PF3D7_1339000 (Uncharacterized protein), Plasmodium falciparum

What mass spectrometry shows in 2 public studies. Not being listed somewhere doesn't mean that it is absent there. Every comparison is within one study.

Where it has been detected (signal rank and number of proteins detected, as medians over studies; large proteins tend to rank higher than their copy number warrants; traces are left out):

- cultured cells [#1400 of 4200 (1 study)]
- stage V gametocytes [#1400 of 2300 (1 study)]
- gametocytes [#3000 of 4300 (1 study)]

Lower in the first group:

- Plasmodium falciparum gametocytes in cultured human red blood cells | GD1 knockout vs wild type, day 3 | 5.3x (n=5)
- Plasmodium falciparum gametocytes in cultured human red blood cells | GD1 knockout vs wild type, day 5 | 5.6x (n=5)
- Plasmodium falciparum IGP2 gametocytes in cultured human red blood cells | DPL deletion vs wild type, day 9 | 2.4x (n=4)
- Plasmodium falciparum IGP2 gametocytes in cultured human red blood cells | DPL deletion vs wild type, day 12 | 3.4x (n=4)